# Plasmodium falciparum PF3D7_0418300 Uncharacterized protein

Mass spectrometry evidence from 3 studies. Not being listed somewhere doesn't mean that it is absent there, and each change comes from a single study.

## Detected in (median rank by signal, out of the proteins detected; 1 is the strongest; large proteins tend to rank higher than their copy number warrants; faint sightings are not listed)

- cultured cells; no. 2200 of 3500 (1 study)
- asexual blood stage (Plasmodium falciparum with Homo sapiens); no. 4000 of 5900 (1 study)

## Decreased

- asexual blood-stage Plasmodium falciparum 3D7 RBX1-HA DiCre parasites | rapamycin-induced RBX1 knockout vs DMSO, harvested at 44 h | 1.8x (n=5)
- Plasmodium falciparum gametocytes in cultured human red blood cells | GD1 knockout vs wild type, day 5 | 1.9x (n=5)